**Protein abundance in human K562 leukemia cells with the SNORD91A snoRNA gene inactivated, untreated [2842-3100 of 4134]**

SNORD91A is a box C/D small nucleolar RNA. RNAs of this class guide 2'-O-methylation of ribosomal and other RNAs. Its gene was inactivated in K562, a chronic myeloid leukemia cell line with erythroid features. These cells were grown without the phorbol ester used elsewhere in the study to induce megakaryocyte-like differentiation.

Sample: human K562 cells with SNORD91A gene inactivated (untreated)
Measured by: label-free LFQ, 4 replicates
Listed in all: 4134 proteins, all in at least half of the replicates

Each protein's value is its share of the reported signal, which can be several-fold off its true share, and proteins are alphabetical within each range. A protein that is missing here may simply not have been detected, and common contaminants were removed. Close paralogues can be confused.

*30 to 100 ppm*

| gene name | accession | name |
| --- | --- | --- |
| ACADS | P16219 | Short-chain specific acyl-CoA dehydrogenase, mitochondrial |
| AK3 | Q9UIJ7 | GTP:AMP phosphotransferase AK3, mitochondrial |
| AKAP1 | Q92667 | A-kinase anchor protein 1, mitochondrial |
| AKT2 | P31751 | RAC-beta serine/threonine-protein kinase |
| AP2A2 | O94973 | AP-2 complex subunit alpha-2 |
| AP3S1 | Q92572 | AP-3 complex subunit sigma-1 |
| APOBEC3B | Q9UH17 | DNA dC->dU-editing enzyme APOBEC-3B |
| ARMC6 | Q6NXE6 | Armadillo repeat-containing protein 6 |
| ARPC3 | O15145 | Actin-related protein 2/3 complex subunit 3 |
| ASCC1 | Q8N9N2 | Activating signal cointegrator 1 complex subunit 1 |
| ASCC2 | Q9H1I8 | Activating signal cointegrator 1 complex subunit 2 |
| AURKA | O14965 | Aurora kinase A |
| AURKB | Q96GD4 | Aurora kinase B |
| BAZ2A | Q9UIF9 | Bromodomain adjacent to zinc finger domain protein 2A |
| BRCC3 | P46736 | Lys-63-specific deubiquitinase BRCC36 |
| BRD8 | Q9H0E9 | Bromodomain-containing protein 8 |
| BSDC1 | Q9NW68 | BSD domain-containing protein 1 |
| CBFA2T3 | O75081 | Protein CBFA2T3 |
| CCS | O14618 | Copper chaperone for superoxide dismutase |
| CDC123 | O75794 | Translation initiation factor eIF2 assembly protein |
| CDK5RAP3 | Q96JB5 | CDK5 regulatory subunit-associated protein 3 |
| CDK7 | P50613 | Cyclin-dependent kinase 7 |
| CENPU | Q71F23 | Centromere protein U |
| CHAF1A | Q13111 | Chromatin assembly factor 1 subunit A |
| CHID1 | Q9BWS9 | Chitinase domain-containing protein 1 |
| CKAP2 | Q8WWK9 | Cytoskeleton-associated protein 2 |
| CMSS1 | Q9BQ75 | Protein CMSS1 |
| CNOT10 | Q9H9A5 | CCR4-NOT transcription complex subunit 10 |
| COMMD2 | Q86X83 | COMM domain-containing protein 2 |
| COX15 | Q7KZN9 | Heme A synthase COX15 |
| CTDSPL2 | Q05D32 | CTD small phosphatase-like protein 2 |
| DCP1A | Q9NPI6 | mRNA-decapping enzyme 1A |
| DDRGK1 | Q96HY6 | DDRGK domain-containing protein 1 |
| DDX55 | Q8NHQ9 | ATP-dependent RNA helicase DDX55 |
| DHX8 | Q14562 | ATP-dependent RNA helicase DHX8 |
| DNAJC19 | Q96DA6 | Mitochondrial import inner membrane translocase subunit TIM14 |
| DNAJC21 | Q5F1R6 | DnaJ homolog subfamily C member 21 |
| EIPR1 | Q53HC9 | EARP and GARP complex-interacting protein 1 |
| ELOA | Q14241 | Elongin-A |
| ENDOG | Q14249 | Endonuclease G, mitochondrial |
| EPM2AIP1 | Q7L775 | EPM2A-interacting protein 1 |
| EPS15L1 | Q9UBC2 | Epidermal growth factor receptor substrate 15-like 1 |
| ERLIN1 | O75477 | Erlin-1 |
| ETFDH | Q16134 | Electron transfer flavoprotein-ubiquinone oxidoreductase, mitochondrial |
| EZH2 | Q15910 | Histone-lysine N-methyltransferase EZH2 |
| FAM162A | Q96A26 | Protein FAM162A |
| FAM83A | Q86UY5 | Protein FAM83A |
| FAR1 | Q8WVX9 | Fatty acyl-CoA reductase 1 |
| FXN | Q16595 | Frataxin, mitochondrial |
| GBF1 | Q92538 | Golgi-specific brefeldin A-resistance guanine nucleotide exchange factor 1 |
| GLMN | Q92990 | Glomulin |
| GLUD2 | P49448 | Glutamate dehydrogenase 2, mitochondrial |
| GRK2 | P25098 | Beta-adrenergic receptor kinase 1 |
| GTF2B | Q00403 | Transcription initiation factor IIB |
| GTF3C1 | Q12789 | General transcription factor 3C polypeptide 1 |
| HS2ST1 | Q7LGA3 | Heparan sulfate 2-O-sulfotransferase 1 |
| HSP90AB4P | Q58FF6 | Putative heat shock protein HSP 90-beta 4 |
| INTS1 | Q8N201 | Integrator complex subunit 1 |
| INTS9 | Q9NV88 | Integrator complex subunit 9 |
| IRF2BP1 | Q8IU81 | Interferon regulatory factor 2-binding protein 1 |
| LDAH | Q9H6V9 | Lipid droplet-associated hydrolase |
| LEMD2 | Q8NC56 | LEM domain-containing protein 2 |
| LENG8 | Q96PV6 | Leukocyte receptor cluster member 8 |
| LPCAT2 | Q7L5N7 | Lysophosphatidylcholine acyltransferase 2 |
| LPCAT3 | Q6P1A2 | Lysophospholipid acyltransferase 5 |
| LSM5 | Q9Y4Y9 | U6 snRNA-associated Sm-like protein LSm5 |
| LZIC | Q8WZA0 | Protein LZIC |
| MACROD1 | Q9BQ69 | ADP-ribose glycohydrolase MACROD1 |
| MAGT1 | Q9H0U3 | Dolichyl-diphosphooligosaccharide--protein glycosyltransferase subunit MAGT1 |
| MCCC1 | Q96RQ3 | Methylcrotonoyl-CoA carboxylase subunit alpha, mitochondrial |
| MED4 | Q9NPJ6 | Mediator of RNA polymerase II transcription subunit 4 |
| METTL3 | Q86U44 | N(6)-adenosine-methyltransferase catalytic subunit METTL3 |
| MFN2 | O95140 | Mitofusin-2 |
| MINPP1 | Q9UNW1 | Multiple inositol polyphosphate phosphatase 1 |
| MLH1 | P40692 | DNA mismatch repair protein Mlh1 |
| MMTAG2 | Q9BU76 | Multiple myeloma tumor-associated protein 2 |
| MORC3 | Q14149 | MORC family CW-type zinc finger protein 3 |
| MRPL49 | Q13405 | Large ribosomal subunit protein mL49 |
| MRPS10 | P82664 | Small ribosomal subunit protein uS10m |
| MYO9B | Q13459 | Unconventional myosin-IXb |
| NCOA5 | Q9HCD5 | Nuclear receptor coactivator 5 |
| NECTIN2 | Q92692 | Nectin-2 |
| NFKB1 | P19838 | Nuclear factor NF-kappa-B p105 subunit |
| NKTR | P30414 | NK-tumor recognition protein |
| NNMT | P40261 | Nicotinamide N-methyltransferase |
| NOP10 | Q9NPE3 | H/ACA ribonucleoprotein complex subunit 3 |
| NT5C3A | Q9H0P0 | Cytosolic 5'-nucleotidase 3A |
| OARD1 | Q9Y530 | ADP-ribose glycohydrolase OARD1 |
| OGFR | Q9NZT2 | Opioid growth factor receptor |
| OGT | O15294 | UDP-N-acetylglucosamine--peptide N-acetylglucosaminyltransferase 110 kDa subunit |
| OPLAH | O14841 | 5-oxoprolinase |
| ORC5 | O43913 | Origin recognition complex subunit 5 |
| PAK4 | O96013 | Serine/threonine-protein kinase PAK 4 |
| PANK4 | Q9NVE7 | 4'-phosphopantetheine phosphatase |
| PARG | Q86W56 | Poly(ADP-ribose) glycohydrolase |
| PCBD1 | P61457 | Pterin-4-alpha-carbinolamine dehydratase |
| PDCD2 | Q16342 | Programmed cell death protein 2 |
| PFDN5 | Q99471 | Prefoldin subunit 5 |
| PLBD2 | Q8NHP8 | Putative phospholipase B-like 2 |
| PNISR | Q8TF01 | Arginine/serine-rich protein PNISR |
| POLE3 | Q9NRF9 | DNA polymerase epsilon subunit 3 |
| PPM1B | O75688 | Protein phosphatase 1B |
| PPP1R2B/PPP1R2 | Q6NXS1 | Protein phosphatase inhibitor 2 family member B |
| PPP2R5E | Q16537 | Serine/threonine-protein phosphatase 2A 56 kDa regulatory subunit epsilon isoform |
| PRCP | P42785 | Lysosomal Pro-X carboxypeptidase |
| PRPSAP1 | Q14558 | Phosphoribosyl pyrophosphate synthase-associated protein 1 |
| PXN | P49023 | Paxillin |
| RAB4A | P20338 | Ras-related protein Rab-4A |
| RCN2 | Q14257 | Reticulocalbin-2 |
| RINT1 | Q6NUQ1 | RAD50-interacting protein 1 |
| RIPK1 | Q13546 | Receptor-interacting serine/threonine-protein kinase 1 |
| RNF40 | O75150 | E3 ubiquitin-protein ligase BRE1B |
| RPF1 | Q9H9Y2 | Ribosome production factor 1 |
| RRAS2 | P62070 | Ras-related protein R-Ras2 |
| RRBP1 | Q9P2E9 | Ribosome-binding protein 1 |
| RRP8 | O43159 | Ribosomal RNA-processing protein 8 |
| RUNX1 | Q01196 | Runt-related transcription factor 1 |
| SCAF11 | Q99590 | Protein SCAF11 |
| SHC1 | P29353 | SHC-transforming protein 1 |
| SLBP | Q14493 | Histone RNA hairpin-binding protein |
| SLC35F2 | Q8IXU6 | Solute carrier family 35 member F2 |
| SMARCAL1 | Q9NZC9 | SWI/SNF-related matrix-associated actin-dependent regulator of chromatin subfamily A-like protein 1 |
| STAU2 | Q9NUL3 | Double-stranded RNA-binding protein Staufen homolog 2 |
| STX4 | Q12846 | Syntaxin-4 |
| STXBP3 | O00186 | Syntaxin-binding protein 3 |
| TAOK3 | Q9H2K8 | Serine/threonine-protein kinase TAO3 |
| TBK1 | Q9UHD2 | Serine/threonine-protein kinase TBK1 |
| TCF12 | Q99081 | Transcription factor 12 |
| TLK1 | Q9UKI8 | Serine/threonine-protein kinase tousled-like 1 |
| TOR1AIP2 | Q8NFQ8 | Torsin-1A-interacting protein 2 |
| TOX4 | O94842 | TOX high mobility group box family member 4 |
| TSG101 | Q99816 | Tumor susceptibility gene 101 protein |
| TUBB3 | Q13509 | Tubulin beta-3 chain |
| UBE2H | P62256 | Ubiquitin-conjugating enzyme E2 H |
| URM1 | Q9BTM9 | Ubiquitin-related modifier 1 |
| USP34 | Q70CQ2 | Ubiquitin carboxyl-terminal hydrolase 34 |
| UTP11 | Q9Y3A2 | Probable U3 small nucleolar RNA-associated protein 11 |
| VAC14 | Q08AM6 | Protein VAC14 homolog |
| VPS18 | Q9P253 | Vacuolar protein sorting-associated protein 18 homolog |
| VPS25 | Q9BRG1 | Vacuolar protein-sorting-associated protein 25 |
| VPS45 | Q9NRW7 | Vacuolar protein sorting-associated protein 45 |
| VPS52 | Q8N1B4 | Vacuolar protein sorting-associated protein 52 homolog |
| VRK2 | Q86Y07 | Serine/threonine-protein kinase VRK2 |
| WAPL | Q7Z5K2 | Wings apart-like protein homolog |
| WASHC2C | Q9Y4E1 | WASH complex subunit 2C |
| XPO6 | Q96QU8 | Exportin-6 |
| YLPM1 | P49750 | YLP motif-containing protein 1 |
| YTHDC2 | Q9H6S0 | 3'-5' RNA helicase YTHDC2 |

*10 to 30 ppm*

| gene name | accession | protein name |
| --- | --- | --- |
| ACAP2 | Q15057 | Arf-GAP with coiled-coil, ANK repeat and PH domain-containing protein 2 |
| ACTR10 | Q9NZ32 | Actin-related protein 10 |
| ANAPC5 | Q9UJX4 | Anaphase-promoting complex subunit 5 |
| ANKZF1 | Q9H8Y5 | tRNA endonuclease ANKZF1 |
| ARIH2 | O95376 | E3 ubiquitin-protein ligase ARIH2 |
| ASCC3 | Q8N3C0 | Activating signal cointegrator 1 complex subunit 3 |
| ASL | P04424 | Argininosuccinate lyase |
| ATG4B | Q9Y4P1 | Cysteine protease ATG4B |
| BAP1 | Q92560 | Ubiquitin carboxyl-terminal hydrolase BAP1 |
| BRD3 | Q15059 | Bromodomain-containing protein 3 |
| CCDC9 | Q9Y3X0 | Coiled-coil domain-containing protein 9 |
| CDK12 | Q9NYV4 | Cyclin-dependent kinase 12 |
| CERT1 | Q9Y5P4 | Ceramide transfer protein |
| CLTB | P09497 | Clathrin light chain B |
| CNOT7 | Q9UIV1 | CCR4-NOT transcription complex subunit 7 |
| COPS7B | Q9H9Q2 | COP9 signalosome complex subunit 7b |
| COQ6 | Q9Y2Z9 | Ubiquinone biosynthesis monooxygenase COQ6, mitochondrial |
| DBT | P11182 | Lipoamide acyltransferase component of branched-chain alpha-keto acid dehydrogenase complex, mitochondrial |
| DCAKD | Q8WVC6 | Dephospho-CoA kinase domain-containing protein |
| DIP2B | Q9P265 | Disco-interacting protein 2 homolog B |
| DNAAF10 | Q96MX6 | Dynein axonemal assembly factor 10 |
| DNAJC1 | Q96KC8 | DnaJ homolog subfamily C member 1 |
| DNAJC6 | O75061 | Auxilin |
| DPP7 | Q9UHL4 | Dipeptidyl peptidase 2 |
| DYNC1LI2 | O43237 | Cytoplasmic dynein 1 light intermediate chain 2 |
| EEA1 | Q15075 | Early endosome antigen 1 |
| EHBP1L1 | Q8N3D4 | EH domain-binding protein 1-like protein 1 |
| FASTKD5 | Q7L8L6 | FAST kinase domain-containing protein 5, mitochondrial |
| FKBP15 | Q5T1M5 | FK506-binding protein 15 |
| FN3KRP | Q9HA64 | Ketosamine-3-kinase |
| GAK | O14976 | Cyclin-G-associated kinase |
| GATB | O75879 | Glutamyl-tRNA(Gln) amidotransferase subunit B, mitochondrial |
| GFM2 | Q969S9 | Ribosome-releasing factor 2, mitochondrial |
| GGA2 | Q9UJY4 | ADP-ribosylation factor-binding protein GGA2 |
| GNPAT | O15228 | Dihydroxyacetone phosphate acyltransferase |
| GOLGB1 | Q14789 | Golgin subfamily B member 1 |
| HCLS1 | P14317 | Hematopoietic lineage cell-specific protein |
| HDGFL3 | Q9Y3E1 | Hepatoma-derived growth factor-related protein 3 |
| HIRA | P54198 | Protein HIRA |
| HMCES | Q96FZ2 | Abasic site processing protein HMCES |
| HMMR | O75330 | Hyaluronan mediated motility receptor |
| IMP3 | Q9NV31 | U3 small nucleolar ribonucleoprotein protein IMP3 |
| INTS13 | Q9NVM9 | Integrator complex subunit 13 |
| INTS3 | Q68E01 | Integrator complex subunit 3 |
| IRGQ | Q8WZA9 | Immunity-related GTPase family Q protein |
| ISCU | Q9H1K1 | Iron-sulfur cluster assembly enzyme ISCU |
| ISG15 | P05161 | Ubiquitin-like protein ISG15 |
| KIF15 | Q9NS87 | Kinesin-like protein KIF15 |
| KNOP1 | Q1ED39 | Lysine-rich nucleolar protein 1 |
| KRR1 | Q13601 | KRR1 small subunit processome component homolog |
| LEMD3 | Q9Y2U8 | Inner nuclear membrane protein Man1 |
| MAP3K20 | Q9NYL2 | Mitogen-activated protein kinase kinase kinase 20 |
| MED23 | Q9ULK4 | Mediator of RNA polymerase II transcription subunit 23 |
| METTL2B | Q6P1Q9 | tRNA N(3)-cytidine methyltransferase METTL2B |
| MICOS10 | Q5TGZ0 | MICOS complex subunit MIC10 |
| MMAB | Q96EY8 | Corrinoid adenosyltransferase MMAB |
| MON2 | Q7Z3U7 | Protein MON2 homolog |
| MRPS15 | P82914 | Small ribosomal subunit protein uS15m |
| MT-ND4 | P03905 | NADH-ubiquinone oxidoreductase chain 4 |
| NCAPD3 | P42695 | Condensin-2 complex subunit D3 |
| NEDD4 | P46934 | E3 ubiquitin-protein ligase NEDD4 |
| NEK9 | Q8TD19 | Serine/threonine-protein kinase Nek9 |
| NELFA | Q9H3P2 | Negative elongation factor A |
| NFU1 | Q9UMS0 | NFU1 iron-sulfur cluster scaffold homolog, mitochondrial |
| NIPBL | Q6KC79 | Nipped-B-like protein |
| NIT2 | Q9NQR4 | Omega-amidase NIT2 |
| NPC2 | P61916 | NPC intracellular cholesterol transporter 2 |
| NT5C2 | P49902 | Cytosolic purine 5'-nucleotidase |
| NUCB1 | Q02818 | Nucleobindin-1 |
| NUDCD3 | Q8IVD9 | NudC domain-containing protein 3 |
| NUF2 | Q9BZD4 | Kinetochore protein Nuf2 |
| NVL | O15381 | Nuclear valosin-containing protein-like |
| OXNAD1 | Q96HP4 | Oxidoreductase NAD-binding domain-containing protein 1 |
| PBRM1 | Q86U86 | Protein polybromo-1 |
| PDCL3 | Q9H2J4 | Phosducin-like protein 3 |
| PDIA5 | Q14554 | Protein disulfide-isomerase A5 |
| PIGK | Q92643 | GPI-anchor transamidase |
| PPP2R5C | Q13362 | Serine/threonine-protein phosphatase 2A 56 kDa regulatory subunit gamma isoform |
| PYGB | P11216 | Glycogen phosphorylase, brain form |
| QNG1 | Q5T6V5 | Queuosine 5'-phosphate N-glycosylase/hydrolase |
| RAD1 | O60671 | Cell cycle checkpoint protein RAD1 |
| ROCK2 | O75116 | Rho-associated protein kinase 2 |
| SAP130 | Q9H0E3 | Histone deacetylase complex subunit SAP130 |
| SCFD2 | Q8WU76 | Sec1 family domain-containing protein 2 |
| SEC23A | Q15436 | Protein transport protein Sec23A |
| SEC23IP | Q9Y6Y8 | SEC23-interacting protein |
| SENP3 | Q9H4L4 | Sentrin-specific protease 3 |
| SH3GLB2 | Q9NR46 | Endophilin-B2 |
| SHTN1 | A0MZ66 | Shootin-1 |
| SNCG | O76070 | Gamma-synuclein |
| SNRNP27 | Q8WVK2 | U4/U6.U5 small nuclear ribonucleoprotein 27 kDa protein |
| SPC24 | Q8NBT2 | Kinetochore protein Spc24 |
| TAB1 | Q15750 | TGF-beta-activated kinase 1 and MAP3K7-binding protein 1 |
| TBCC | Q15814 | Tubulin-specific chaperone C |
| TERF2 | Q15554 | Telomeric repeat-binding factor 2 |
| TFR2 | Q9UP52 | Transferrin receptor protein 2 |
| TNKS1BP1 | Q9C0C2 | 182 kDa tankyrase-1-binding protein |
| TPD52L1 | Q16890 | Tumor protein D53 |
| TXLNA | P40222 | Alpha-taxilin |
| USP8 | P40818 | Ubiquitin carboxyl-terminal hydrolase 8 |
| VPS11 | Q9H270 | Vacuolar protein sorting-associated protein 11 homolog |
| VPS36 | Q86VN1 | Vacuolar protein-sorting-associated protein 36 |
| WDR48 | Q8TAF3 | WD repeat-containing protein 48 |
| WDR55 | Q9H6Y2 | WD repeat-containing protein 55 |
| WDR62 | O43379 | WD repeat-containing protein 62 |
| WDR76 | Q9H967 | WD repeat-containing protein 76 |
| ZC3H13 | Q5T200 | Zinc finger CCCH domain-containing protein 13 |
| ZMYM4 | Q5VZL5 | Zinc finger MYM-type protein 4 |
| ZNF24 | P17028 | Zinc finger protein 24 |
| ZNF385A | Q96PM9 | Zinc finger protein 385A |
| ZWILCH | Q9H900 | Protein zwilch homolog |